Pseudomonas putida Lipoprotein (PP_2003)

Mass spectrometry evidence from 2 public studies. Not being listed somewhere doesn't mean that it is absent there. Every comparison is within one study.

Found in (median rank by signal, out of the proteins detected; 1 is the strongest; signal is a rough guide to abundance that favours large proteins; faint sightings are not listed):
* cultured cells	rank 1500 of 3700 (1 study)

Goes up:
* 48 h vs 8 h in tubes [Pseudomonas putida KT2440 engineered strain 2595]: 2.4x (n=3)

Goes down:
* 0.5 uM PQQ vs DMSO, start-phase culture [Pseudomonas putida KT2440 cells]: 2.4x (n=4)
* 50 uM PQQ vs DMSO, start-phase culture [Pseudomonas putida KT2440 cells]: 2x (n=4)